Phosphorylation sites in mouse NIH3T3 fibroblasts transformed by Erk1 R84S, day 3 versus day 1 after plating [1-183 of 366]

Mouse NIH3T3 fibroblasts transformed by the intrinsically active human Erk1 R84S mutant were harvested 1 or 3 days after plating from frozen stocks. Erk phosphorylation in such cells is reported to be high shortly after plating and suppressed later. Phosphopeptides were enriched on IMAC and quantified without labels.

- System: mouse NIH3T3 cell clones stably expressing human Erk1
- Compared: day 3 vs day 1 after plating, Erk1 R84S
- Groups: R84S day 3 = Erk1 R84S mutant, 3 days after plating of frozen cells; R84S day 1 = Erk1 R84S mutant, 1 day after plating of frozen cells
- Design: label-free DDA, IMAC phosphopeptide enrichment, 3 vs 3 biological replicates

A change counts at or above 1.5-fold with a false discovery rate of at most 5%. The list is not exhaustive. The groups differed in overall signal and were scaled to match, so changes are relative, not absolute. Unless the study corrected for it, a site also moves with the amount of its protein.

Of 7690 phosphorylation sites compared, 118 were higher and 248 lower in “R84S day 3” than in “R84S day 1”.

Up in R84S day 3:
Gene	Residue	Protein id	Protein	Factor
Eif4b	S424	Q8BGD9	Eukaryotic translation initiation factor 4B	19x
Vim	S72	P20152	Vimentin	14x
Ppm1g	S524	Q61074	Protein phosphatase 1G	9.1x
Numa1	S1835	E9Q7G0	Nuclear mitotic apparatus protein 1	7.7x
Paf1	S466	Q8K2T8	RNA polymerase II-associated factor 1 homolog	6.4x
Bcl9l	S116	Q67FY2	B-cell CLL/lymphoma 9-like protein	6.1x
Kdm2a	S422	P59997	Lysine-specific demethylase 2A	5.9x
Prkci	T411	Q62074	Protein kinase C iota type	5.6x
Srrm2	S1683	Q8BTI8	Serine/arginine repetitive matrix protein 2	5.5x
Iws1	S198	Q8C1D8	Protein IWS1 homolog	5.4x
Srrm2	S1685	Q8BTI8	Serine/arginine repetitive matrix protein 2	5.3x
Klf13	S288	Q9JJZ6	Krueppel-like factor 13	4.9x
Rpl6	S21	P47911	Large ribosomal subunit protein eL6	4.8x
Acaca	S79	Q5SWU9	Acetyl-CoA carboxylase 1	4.6x
Fn1	S285	P11276	Fibronectin	4.6x
Clip2	S203	Q9Z0H8	CAP-Gly domain-containing linker protein 2	4.4x
Prrc2c	S1219	Q3TLH4	Protein PRRC2C	4.4x
Thrap3	S860	Q569Z6	Thyroid hormone receptor-associated protein 3	4.3x
Nucks1	S75	Q80XU3	Nuclear ubiquitous casein and cyclin-dependent kinase substrate 1	4.2x
Stat5a	Y694	P42230	Signal transducer and activator of transcription 5A	4.2x
Cep170b	S882	Q80U49	Centrosomal protein of 170 kDa protein B	4.1x
Pcyt1a	S319	P49586	Choline-phosphate cytidylyltransferase A	4.1x
Ccpg1	S189	Q640L3	Cell cycle progression protein 1	4.1x
Thrap3	S211	Q569Z6	Thyroid hormone receptor-associated protein 3	4.1x
Sun2	S281	Q8BJS4	SUN domain-containing protein 2	4x
Prkd1	S245	Q62101	Serine/threonine-protein kinase D1	4x
Baz1b	S361	Q9Z277	Tyrosine-protein kinase BAZ1B	3.9x
Pdcd4	S457	Q61823	Programmed cell death protein 4	3.9x
Rbm33	S1032	Q9CXK9	RNA-binding protein 33	3.8x
Tfpt	S255	Q3U1J1	TCF3 fusion partner homolog	3.8x
Srrm2	S1614	Q8BTI8	Serine/arginine repetitive matrix protein 2	3.8x
Camk2d	T337	Q6PHZ2	Calcium/calmodulin-dependent protein kinase type II subunit delta	3.8x
Trmt10a	S313	Q8C1Z8	tRNA methyltransferase 10 homolog A	3.7x
Gapdh	S264	P16858	Glyceraldehyde-3-phosphate dehydrogenase	3.7x
Pdcd4	S94	Q61823	Programmed cell death protein 4	3.6x
Hirip3	S205	Q8BLH7	HIRA-interacting protein 3	3.6x
Slain2	S316	Q8CI08	SLAIN motif-containing protein 2	3.6x
Nav1	S380	Q8CH77	Neuron navigator 1	3.6x
Eef2k	S444	O08796	Eukaryotic elongation factor 2 kinase	3.5x
Aldoa	S46	P05064	Fructose-bisphosphate aldolase A	3.5x
Mindy4	S143	Q3UQI9	Probable ubiquitin carboxyl-terminal hydrolase MINDY-4	3.5x
Prkd1	S243	Q62101	Serine/threonine-protein kinase D1	3.4x
Ctr9	S1041	Q62018	RNA polymerase-associated protein CTR9 homolog	3.4x
Dock7	S452	Q8R1A4	Dedicator of cytokinesis protein 7	3.4x
Stat5b	Y699	P42232	Signal transducer and activator of transcription 5B	3.3x
Vps50	S494	Q8CI71	Syndetin	3.3x
Tmsb10	T23	Q6ZWY8	Thymosin beta-10	3.1x
Sox9	T236	Q04887	Transcription factor SOX-9	3.1x
Il16	S583	O54824	Pro-interleukin-16	3.1x
Nelfe	S115	P19426	Negative elongation factor E	3.1x
Plcb3	S537	P51432	1-phosphatidylinositol 4,5-bisphosphate phosphodiesterase beta-3	3x
Ube4b	S101	Q9ES00	Ubiquitin conjugation factor E4 B	3x
Srrm2	S1687	Q8BTI8	Serine/arginine repetitive matrix protein 2	3x
Pdlim2	S210	Q8R1G6	PDZ and LIM domain protein 2	2.9x
Mtf1	S5	Q07243	Metal regulatory transcription factor 1	2.9x
Pgam5	S79	Q8BX10	Serine/threonine-protein phosphatase PGAM5, mitochondrial	2.9x
Homer3	S159	Q99JP6	Homer protein homolog 3	2.8x
Pnn	S66	O35691	Pinin	2.8x
Plec	S4389	Q9QXS1	Plectin	2.8x
Hdac7	S398	Q8C2B3	Histone deacetylase 7	2.8x
Tjp1	S337	P39447	Tight junction protein 1	2.8x
Eif4g1	S1211	Q6NZJ6	Eukaryotic translation initiation factor 4 gamma 1	2.7x
Nop56	S314	Q9D6Z1	Nucleolar protein 56	2.7x
Nop58	S304	Q6DFW4	Nucleolar protein 58	2.7x
Actn1	T737 and/or S744	Q7TPR4	Alpha-actinin-1	2.7x
Prkce	T710	P16054	Protein kinase C epsilon type	2.7x
Kif21a	S855	Q9QXL2	Kinesin-like protein KIF21A	2.6x
Naca	T159	Q60817	Nascent polypeptide-associated complex subunit alpha	2.6x
Fip1l1	S483	Q9D824	Pre-mRNA 3'-end-processing factor FIP1	2.6x
Prkd1	S916	Q62101	Serine/threonine-protein kinase D1	2.6x
Clip1	S347	Q922J3	CAP-Gly domain-containing linker protein 1	2.6x
Tram2	S332	Q924Z5	Translocating chain-associated membrane protein 2	2.5x
Gatad2b	S123	Q8VHR5	Transcriptional repressor p66-beta	2.5x
Zfand5	S48	O88878	AN1-type zinc finger protein 5	2.5x
Kat7	S104	Q5SVQ0	Histone acetyltransferase KAT7	2.5x
Dact3	S6	Q0PHV7	Dapper homolog 3	2.5x
Stim2	S626	P83093	Stromal interaction molecule 2	2.4x
Nedd4	S309	P46935	E3 ubiquitin-protein ligase NEDD4	2.4x
Camk2d	T331	Q6PHZ2	Calcium/calmodulin-dependent protein kinase type II subunit delta	2.4x
Acbd5	S191	Q5XG73	Acyl-CoA-binding domain-containing protein 5	2.4x
Limk1	S298	P53668	LIM domain kinase 1	2.4x
Mepce	T188	Q8K3A9	7SK snRNA methylphosphate capping enzyme	2.4x
Anks1a	S679	P59672	Ankyrin repeat and SAM domain-containing protein 1A	2.4x
Zzef1	S1538	Q5SSH7	Zinc finger ZZ-type and EF-hand domain-containing protein 1	2.4x
Npm1	S225	Q61937	Nucleophosmin	2.4x
Tbcd	S10	Q8BYA0	Tubulin-specific chaperone D	2.3x
Cc2d1b	S455	Q8BRN9	Coiled-coil and C2 domain-containing protein 1B	2.3x
Znf608	S626	Q56A10	Zinc finger protein 608	2.3x
Myh10	S1952	Q61879	Myosin-10	2.3x
Snx1	S188	Q9WV80	Sorting nexin-1	2.3x
Jup	S182	Q02257	Junction plakoglobin	2.3x

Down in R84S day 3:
Gene	Residue	Accession	Description	Factor
Spen	S758 and/or S762	Q62504	Msx2-interacting protein	19x
Spen	S771	Q62504	Msx2-interacting protein	18x
Lasp1	T104	Q61792	LIM and SH3 domain protein 1	17x
Camk2d	T336	Q6PHZ2	Calcium/calmodulin-dependent protein kinase type II subunit delta	12x
Atf7	T53	Q8R0S1	Cyclic AMP-dependent transcription factor ATF-7	11x
Hnrnpd	S80	Q60668	Heterogeneous nuclear ribonucleoprotein D0	8.6x
Tbc1d10b	T136	Q8BHL3	TBC1 domain family member 10B	7.5x
Rai14	S399	Q9EP71	Ankycorbin	6.8x
Phldb1	S387	Q6PDH0	Pleckstrin homology-like domain family B member 1	6.7x
Mcm2	T25	P97310	DNA replication licensing factor MCM2	6.7x
Plekho2	S403	Q8K124	Pleckstrin homology domain-containing family O member 2	6.5x
Mtdh	S565	Q80WJ7	Protein LYRIC	6.4x
Tram1	S365	Q91V04	Translocating chain-associated membrane protein 1	6.3x
Phldb1	S445	Q6PDH0	Pleckstrin homology-like domain family B member 1	6.2x
Ncl	T76	P09405	Nucleolin	6.1x
Mustn1	T6	Q99JI1	Musculoskeletal embryonic nuclear protein 1	6x
Incenp	S454	Q9WU62	Inner centromere protein	5.7x
Septin9	T49	Q80UG5	Septin-9	5.5x
Anln	T192	Q8K298	Anillin	5.4x
Rrbp1	S135	Q99PL5	Ribosome-binding protein 1	5.4x
Gtse1	S68	Q8R080	G2 and S phase-expressed protein 1	5.3x
Pdlim1	S130	O70400	PDZ and LIM domain protein 1	5.3x
Nsd2	T115	Q8BVE8	Histone-lysine N-methyltransferase NSD2	5.2x
Filip1l	T953	Q6P6L0	Filamin A-interacting protein 1-like	5x
Tpx2	T113	A2APB8	Targeting protein for Xklp2	4.9x
Gmnn	S19	O88513	Geminin	4.8x
Mcph1	T126	Q7TT79	Microcephalin	4.6x
Csnk1a1	T321	Q8BK63	Casein kinase I isoform alpha	4.5x
Ldlrap1	S14	Q8C142	Low density lipoprotein receptor adapter protein 1	4.4x
Slx9	S192	P58468	Ribosome biogenesis protein SLX9 homolog	4.4x
Rrm2	T33	P11157	Ribonucleoside-diphosphate reductase subunit M2	4.4x
Ube2j1	S251	Q9JJZ4	Ubiquitin-conjugating enzyme E2 J1	4.3x
Sun1	S48	Q9D666	SUN domain-containing protein 1	4.3x
Clspn	S787	Q80YR7	Claspin	4.2x
Cenpe	S2383	Q6RT24	Centromere-associated protein E	4.1x
Phlda3	S117	Q9WV95	Pleckstrin homology-like domain family A member 3	4.1x
Ncl	T121	P09405	Nucleolin	4.1x
Asap1	S753	Q9QWY8	Arf-GAP with SH3 domain, ANK repeat and PH domain-containing protein 1	4.1x
Alkbh3	S28	Q8K1E6	Alpha-ketoglutarate-dependent dioxygenase alkB homolog 3	4x
Map1a	T2182	Q9QYR6	Microtubule-associated protein 1A	4x
Hps5	S563	P59438	BLOC-2 complex member HPS5	3.9x
Incenp	S284	Q9WU62	Inner centromere protein	3.9x
Irf2bp1	S66	Q8R3Y8	Interferon regulatory factor 2-binding protein 1	3.9x
Nup35	S258	Q8R4R6	Nucleoporin NUP35	3.9x
Prr11	S315	Q8BHE0	Proline-rich protein 11	3.9x
Sdc2	S189	P43407	Syndecan-2	3.8x
Arfgap3	T202	Q9D8S3	ADP-ribosylation factor GTPase-activating protein 3	3.8x
Synpo	S805	Q8CC35	Synaptopodin	3.8x
Marcks	S156	P26645	Myristoylated alanine-rich C-kinase substrate	3.8x
Agfg1	T177	Q8K2K6	Arf-GAP domain and FG repeat-containing protein 1	3.8x
Filip1l	T984	Q6P6L0	Filamin A-interacting protein 1-like	3.8x
Abl2	S621	Q4JIM5	Tyrosine-protein kinase ABL2	3.8x
Smtn	S357	Q921U8	Smoothelin	3.8x
Rrp1b	S672	Q91YK2	Ribosomal RNA processing protein 1 homolog B	3.7x
Smtn	S304	Q921U8	Smoothelin	3.7x
Melk	S497	Q61846	Maternal embryonic leucine zipper kinase	3.7x
Bclaf1	T839	Q8K019	Bcl-2-associated transcription factor 1	3.7x
Nolc1	T504	E9Q5C9	Nucleolar and coiled-body phosphoprotein 1	3.6x
Foxm1	S669	O08696	Forkhead box protein M1	3.6x
Hmga1	S36	P17095	High mobility group protein HMG-I/HMG-Y	3.6x
Trim32	S337	Q8CH72	E3 ubiquitin-protein ligase TRIM32	3.6x
Pakap	T215	O54931	PALM2-AKAP2 fusion protein	3.5x
Ap1m1	T154	P35585	AP-1 complex subunit mu-1	3.5x
Dis3l2	S31	Q8CI75	DIS3-like exonuclease 2	3.5x
Rbl1	S1036	Q64701	Retinoblastoma-like protein 1	3.5x
Lmna	T3	P48678	Prelamin-A/C	3.5x
Wiz	S1370	O88286	Protein Wiz	3.5x
Ncam1	S1005	P13595	Neural cell adhesion molecule 1	3.5x
Rsl1d1	S326	Q8BVY0	Ribosomal L1 domain-containing protein 1	3.5x
Ccdc88a	S1719	Q5SNZ0	Girdin	3.5x
Gtf2i	T558	Q9ESZ8	General transcription factor II-I	3.4x
Tpx2	S486	A2APB8	Targeting protein for Xklp2	3.4x
Bag3	T291	Q9JLV1	BAG family molecular chaperone regulator 3	3.4x
Cttnbp2nl	S540	Q99LJ0	CTTNBP2 N-terminal-like protein	3.4x
E2f4	T14	Q8R0K9	Transcription factor E2F4	3.3x
Mki67	S588	E9PVX6	Proliferation marker protein Ki-67	3.3x
Rptor	S859	Q8K4Q0	Regulatory-associated protein of mTOR	3.3x
Rsl1d1	T399	Q8BVY0	Ribosomal L1 domain-containing protein 1	3.3x
Kif18b	S484	Q6PFD6	Kinesin-like protein KIF18B	3.3x
Bag3	S297	Q9JLV1	BAG family molecular chaperone regulator 3	3.3x
Arhgap1	S223	Q5FWK3	Rho GTPase-activating protein 1	3.3x
Nde1	S282	Q9CZA6	Nuclear distribution protein nudE homolog 1	3.3x
Cdca2	S758	Q14B71	Cell division cycle-associated protein 2	3.3x
Anln	S637	Q8K298	Anillin	3.2x
Mxra7	S118	Q9CZH7	Matrix-remodeling-associated protein 7	3.2x
Jun	S63	P05627	Transcription factor Jun	3.2x
Raver1	S576	Q9CW46	Ribonucleoprotein PTB-binding 1	3.2x
Chchd2	S45	Q9D1L0	Coiled-coil-helix-coiled-coil-helix domain-containing protein 2	3.2x
Dtl	T701	Q3TLR7	Denticleless protein homolog	3.2x
Epb41l1	S546	Q9Z2H5	Band 4.1-like protein 1	3.2x
Parva	S4	Q9EPC1	Alpha-parvin	3.2x
Melk	S452	Q61846	Maternal embryonic leucine zipper kinase	3.2x

Several DNA replication and mitosis sites are lower at day 3, among them Mcm2 T25, geminin S19, Tpx2 T113, several Incenp sites and Melk S497. Higher sites include Eif4b S424, Stat5a Y694, Pdcd4 S457 and the AMPK site S79 on acetyl-CoA carboxylase 1.